**CAR6 (Protein C2-DOMAIN ABA-RELATED 6) in Arabidopsis thaliana**

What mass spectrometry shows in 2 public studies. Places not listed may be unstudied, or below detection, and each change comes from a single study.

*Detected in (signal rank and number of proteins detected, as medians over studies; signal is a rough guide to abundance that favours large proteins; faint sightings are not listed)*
  seed — #4300 of 7800 (1 study)

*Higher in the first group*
  Cvi-0 vs Col-0, imbibed seeds, monosomal fraction [seeds of Arabidopsis thaliana accession Cvi-0 vs seeds of Arabidopsis thaliana accession Col-0]: 9.3x (n=3)
  Cvi-0 vs Col-0, imbibed seeds, polysomal fraction [seeds of Arabidopsis thaliana accession Cvi-0 vs seeds of Arabidopsis thaliana accession Col-0]: 5.3x (n=3)

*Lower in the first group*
  imbibed (48 h) vs after-ripened seeds, monosomal fraction [seeds of Arabidopsis thaliana accession Col-0]: 13x (n=3)